Mouse urine proteins after four weeks of hormone pellet treatment versus before treatment

Male mice were implanted with a steroid hormone pellet that induces prostate enlargement and bladder outlet obstruction similar to benign prostatic hyperplasia. Urine collected from the same animals before implantation and after four weeks was compared by label-free proteomics. Urine from untreated animals was not analysed in parallel.

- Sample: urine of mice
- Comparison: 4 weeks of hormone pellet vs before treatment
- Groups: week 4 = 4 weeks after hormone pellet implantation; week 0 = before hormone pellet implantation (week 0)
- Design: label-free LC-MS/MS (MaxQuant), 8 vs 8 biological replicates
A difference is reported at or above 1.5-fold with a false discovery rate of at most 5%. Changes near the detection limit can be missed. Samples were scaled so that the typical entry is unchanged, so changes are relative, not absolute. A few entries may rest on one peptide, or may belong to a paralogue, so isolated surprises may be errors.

Of 155 proteins tested, 19 were higher and 20 lower in “week 4” than in “week 0”.

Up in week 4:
Gene	Accession	Fold	q
Ctsb	P10605	22x	0.002
Npc2	Q9Z0J0	11x	0.01
Ywhaz	P63101	8x	0.03
Gusb	P12265	6.2x	0.04
Sod3	O09164	5.5x	0.002
Tf	Q921I1	5.5x	0.004
Sh3bgrl3	Q91VW3	5.4x	0.05
Pzp	Q61838	4.7x	0.01
Hpx	Q91X72	4.7x	0.01
Qsox1	Q8BND5	4.3x	0.04
Ctsz	Q9WUU7	4.3x	0.01
Ace	P09470	4.2x	0.006
Gns	Q8BFR4	4x	0.006
Galns	Q571E4	3.4x	0.003
Mup4	P11590	3.4x	0.02
Lgals3bp	Q07797	3x	0.03
Spink1	P09036	2.6x	0.04
Mup5	P11591	2.2x	0.04
Psap	Q61207	1.8x	0.04

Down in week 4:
Symbol	Protein id	Fold	q
Ly6c1	P0CW02	150x	0.002
Ckmt1	P30275	14x	0.04
Kap	P61110	9.5x	0.02
Ly6a	P05533	9.5x	0.004
Col1a1	P11087	6.2x	0.01
Cd27	P41272	5.6x	0.03
Fn1	P11276	4.6x	0.04
Leg1	Q8C6C9	4.1x	0.006
Mup20	Q5FW60	4.1x	0.002
Mup3	P04939	3.9x	0.005
Cd59a	O55186	3x	0.03
Cd44	P15379	2.9x	0.04
Mup17	B5X0G2	2.9x	0.009
Ly6d	P35459	2.7x	0.01
Dnase1	P49183	2.5x	0.007
Mup6	P02762	2.4x	0.01
Mup2	P11589	2.4x	0.04
Klk1	P15947	2.3x	0.01
Napsa	O09043	2.1x	0.04
Mup1	P11588	1.9x	0.04

Lysosomal proteins (cathepsins B and Z, beta-glucuronidase, NPC2, sulfatases, prosaposin) rise together with the oxidative-stress-related proteins Sod3 and Qsox1. Transferrin and hemopexin also rise.